Rattus norvegicus Prkacb – cAMP-dependent protein kinase catalytic subunit beta [P68182]

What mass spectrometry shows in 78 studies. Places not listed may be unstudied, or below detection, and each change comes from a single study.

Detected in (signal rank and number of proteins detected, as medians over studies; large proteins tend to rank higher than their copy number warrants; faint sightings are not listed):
  nucleus accumbens | rank 400 of 5900 (2 studies, 330 to 470)
  medial amygdala | rank 400 of 4500 (1 study)
  INS-1E cells | rank 630 of 10000 (1 study)
  neocortex | rank 440 of 3300 (1 study)
  cortical neurons | rank 480 of 3300 (2 studies, 340 to 610)
  hippocampus | rank 590 of 4400 (7 studies, 300 to 2000)
  urine | rank 410 of 1900 (1 study)
  NR8383 cells | rank 760 of 6000 (1 study)
  frontal cortex | rank 790 of 5800 (2 studies, 440 to 1100)
  cultured neuronal cells | rank 850 of 6300 (1 study)
  oligodendrocyte precursor cells | rank 650 of 3400 (1 study)
  medial prefrontal cortex | rank 760 of 4500 (1 study)
  cerebral cortex | rank 720 of 3900 (1 study)
  brain | rank 780 of 3000 (8 studies, middle half 720 to 1000)
  spinal cord | rank 1100 of 5500 (4 studies, 780 to 1400)
  INS-1 832/13 cells | rank 850 of 3200 (1 study)
  biotube graft | rank 610 of 1600 (1 study)
  PC12 cells | rank 820 of 2900 (2 studies, 730 to 920)
  trigeminal ganglion | rank 1100 of 4800 (1 study)
  lateral septum | rank 1100 of 3800 (1 study)
  visual cortex | rank 780 of 1900 (1 study)
  INS-1 cells | rank 1300 of 5000 (1 study)
  RCS cells | rank 1100 of 3400 (1 study)
  submandibular gland | rank 1300 of 4700 (1 study)
  glomerulus | rank 1500 of 6200 (1 study)
  prostate | rank 1200 of 3900 (1 study)
  kidney | rank 1800 of 7300 (3 studies, 1500 to 3100)
  colon | rank 970 of 1800 (1 study)
  NR8383 macrophages | rank 850 of 1300 (1 study)
  kidney tubules | rank 1800 of 5900 (1 study)
  lung | rank 1800 of 5100 (3 studies, 410 to 2300)
  ovary | rank 1400 of 2400 (1 study)
  liver | rank 1600 of 3400 (5 studies, 1100 to 2200)
  cerebellum molecular layer | rank 2000 of 5100 (1 study)
  bone marrow mesenchymal stromal cells | rank 2400 of 7300 (1 study)
  neurointermediate lobe of pituitary | rank 2400 of 7400 (2 studies, 2100 to 2700)
  cochlea | rank 1300 of 2000 (1 study)
  cerebellar white matter | rank 2000 of 4900 (1 study)
  heart | rank 2200 of 4600 (5 studies, 570 to 2600)
  heart left ventricle | rank 1900 of 3300 (3 studies, 1800 to 2000)
  right ventricle | rank 2500 of 5300 (1 study)
  left atrium | rank 2900 of 5600 (1 study)
  right atrium | rank 3000 of 5700 (1 study)
  skeletal muscle | rank 2400 of 3400 (1 study)
  thymus | rank 2500 of 3800 (1 study)
  cardiomyocytes | rank 3100 of 5500 (1 study)
  Sertoli cells | rank 2900 of 4400 (1 study)
  left ventricle | rank 3400 of 5400 (1 study)

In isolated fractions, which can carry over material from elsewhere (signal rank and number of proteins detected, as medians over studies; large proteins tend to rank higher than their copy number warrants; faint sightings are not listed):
  cultured neurons, membranes | rank 170 of 2300 (1 study)
  INS-1E cells, membranes | rank 520 of 9300 (1 study)
  INS-1E cells, nucleus | rank 530 of 9300 (1 study)
  hippocampus, synaptoneurosomes | rank 370 of 3800 (1 study)
  striatum, membranes | rank 400 of 2400 (1 study)
  INS-1E cells, cytoplasm | rank 750 of 6800 (1 study)
  prefrontal cortex, synaptosomes | rank 460 of 1800 (1 study)
  frontal cortex, synaptosomes | rank 1000 of 6700 (1 study)
  brain, synaptic vesicles | rank 730 of 3200 (1 study)
  L6 myoblasts, membranes | rank 1500 of 6200 (1 study)

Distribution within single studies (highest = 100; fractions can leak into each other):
  brain 100, lung 25, spleen 14, kidney 12, down to testis 8
  fractions of INS-1E cells: nucleus 100, membranes 59, cytoplasm 54, whole 46

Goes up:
  3 days of differentiation vs undifferentiated myoblasts [membrane-enriched fraction of rat L6 myoblast cell line differentiated into myotubes]: 1.3x (n=3)
  7-day myotubes vs undifferentiated myoblasts [membrane-enriched fraction of rat L6 myoblast cell line differentiated into myotubes]: 1.4x (n=3)
  ATG5 knockout vs wild type [rat PC12 cells (total cell lysate)]: 2x (n=3)

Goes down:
  angiotumoroid (tumor cells plus microvascular fragments) vs tumor cell spheroid [angiotumoroids of primary rat breast tumor cells co-cultured with adipose-derived microvascular fragments in low-attachment culture vs spheroids of primary rat breast tumor cells grown in low-attachment culture]: 1.8x (n=4)

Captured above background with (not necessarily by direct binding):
  AKAP2 immunoprecipitation vs control IgG [anti-AKAP2 immunoprecipitations from primary rat cardiac fibroblasts]: quantified only in AKAP2 IP (n=3)

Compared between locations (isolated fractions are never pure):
  synaptic vesicle fraction vs synaptosome fraction [Rattus norvegicus brain]: 3.5x lower (n=3)
  brain vs liver [Rattus norvegicus]: quantified only in brain (n=3)
  defect callus with scaffold vs contralateral bone, diabetic rats, 21 days [femoral bone tissue of rats]: 1.4x lower (n=4)
  nucleus vs total lysate [Rattus norvegicus INS-1E cells]: 2x higher (n=3)
  liver vs brain [Rattus norvegicus]: 13x lower (n=8, technical repeats)